# fpn-1.1 (FerroPortiN), Caenorhabditis elegans

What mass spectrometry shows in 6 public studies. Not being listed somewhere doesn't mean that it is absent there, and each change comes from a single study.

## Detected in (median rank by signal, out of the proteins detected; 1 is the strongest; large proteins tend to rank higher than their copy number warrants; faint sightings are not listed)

* young adult  rank 2000 of 5400 (1 study)
* intestine  rank 1300 of 2100 (1 study)
* whole body  rank 2000 of 5100 (3 studies, 1700 to 2500)
* whole animal  rank 4100 of 6000 (1 study)

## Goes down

* whole adult Caenorhabditis elegans worms fed E. coli HT115 | ncl-1 RNAi vs control RNAi at adult day 2 | 1.5-fold (n=5)
* whole adult Caenorhabditis elegans worms fed E. coli HT115 | adult day 12 vs adult day 2, both control RNAi | 3.6-fold (n=5)

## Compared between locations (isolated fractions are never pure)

* Caenorhabditis elegans | gonad vs intestine, single-worm tissue | quantified only in intestine, 1 worm (n=6)
* Caenorhabditis elegans | gonad vs intestine, tissue pooled from five worms | quantified only in intestine, 5 worms (n=4)
* Caenorhabditis elegans | gonad vs intestine | quantified only in intestine (n=3)